Mus musculus Tnfsf10 – Tumor necrosis factor ligand superfamily member 10 [P50592]

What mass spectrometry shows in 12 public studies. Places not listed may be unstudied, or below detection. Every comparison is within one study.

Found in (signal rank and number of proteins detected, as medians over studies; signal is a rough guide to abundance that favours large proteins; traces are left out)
* glomeruli — no. 2800 of 9700 (1 study)
* lung — no. 4600 of 7900 (5 studies, 3900 to 4900)

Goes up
* primary CD4+ T cells from mice transduced with an empty vector; CD3/CD28 activation for 24 h vs non-stimulated, empty vector: quantified only in Control 24 h (n=4)
* primary CD4+ T cells from mice transduced with an empty vector; CD3/CD28 activation for 48 h vs non-stimulated, empty vector: quantified only in Control 48 h (n=4)
* mouse CD8 T cells activated and expanded in culture for 8 days; SGC-0946 vs DMSO: 2.3-fold (n=4)
* macrophages differentiated in culture from mouse Hoxb8 progenitors with M-CSF; poly(I:C) (10 µg/ml, 24 h) vs untrained: quantified only in poly(I:C) (n=4)
* right ventricle of mice; Pkp2 conditional knockout vs control: 1.6-fold (n=5)
* murine T cells; hypoxia vs normoxia, wild type: 2.1-fold (n=4)
* in vitro polarised CD4+ T cells from spleen and lymph nodes of mice; HDAC1 knockout vs wild type, under classical Th2 polarisation: 2.2-fold (n=4)

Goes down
* in vitro polarised CD4+ T cells from spleen and lymph nodes of mice; pathogenic Th2 (TSLP + anti-GITR) vs classical Th2 polarisation, in HDAC1 knockout cells: 2-fold (n=4)